# NP_001230736.1 – peptidyl-prolyl cis-trans isomerase FKBP10 precursor, Sus scrofa

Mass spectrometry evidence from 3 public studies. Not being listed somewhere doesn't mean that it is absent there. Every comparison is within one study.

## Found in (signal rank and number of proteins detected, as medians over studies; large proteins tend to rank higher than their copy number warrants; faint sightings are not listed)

- mandibular alveolar bone: #83 of 400 (1 study)
- maxillary alveolar bone: #100 of 430 (1 study)
- muscle satellite cells: #420 of 2700 (1 study)
- skeletal muscle: #860 of 2100 (1 study)
- skeletal muscle (upper arm): #970 of 1600 (1 study)
- skeletal muscle (thigh): #1100 of 1700 (1 study)

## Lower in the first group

- satellite cells isolated from skeletal muscle of 3-day-old pigs and expanded in culture | differentiated vs proliferating, DMD | 2.3× (n=4)